## Drosophila melanogaster Lis-1 Lissencephaly-1 homolog [Q7KNS3]

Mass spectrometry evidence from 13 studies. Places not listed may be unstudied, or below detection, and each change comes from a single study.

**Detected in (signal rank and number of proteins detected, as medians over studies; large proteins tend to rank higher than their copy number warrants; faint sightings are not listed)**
* preblastoderm embryo extract: no. 540 of 2500 (1 study)
* whole body: no. 1400 of 4900 (2 studies, 950 to 1800)
* head: no. 1500 of 5300 (3 studies, 1500 to 2200)
* prepupa: no. 1900 of 6900 (1 study)
* S2R+ cells: no. 1600 of 4200 (1 study)
* larva: no. 1900 of 5100 (2 studies, 1600 to 2300)
* testis: no. 2600 of 5700 (1 study)

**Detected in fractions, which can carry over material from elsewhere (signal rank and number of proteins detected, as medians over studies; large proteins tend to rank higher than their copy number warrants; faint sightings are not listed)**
* L2-4 cells, chromatin: no. 810 of 3400 (1 study)
* L2-4 cells, soluble nuclear extract: no. 960 of 3800 (1 study)
* embryo, nucleus: no. 940 of 3600 (1 study)

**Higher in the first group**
* indirect flight muscles of adult Drosophila melanogaster | salm knockdown vs wild type | 1.4x (n=2)
* Drosophila S2R+ cells | Fl(2)d knockdown vs lacZ control knockdown | 2x (n=4)

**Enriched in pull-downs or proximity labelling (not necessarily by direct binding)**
* oligo-dT polyA+ RNA pull-downs from Drosophila S2 cells | formaldehyde crosslinked vs non-crosslinked | 6.4x (n=3)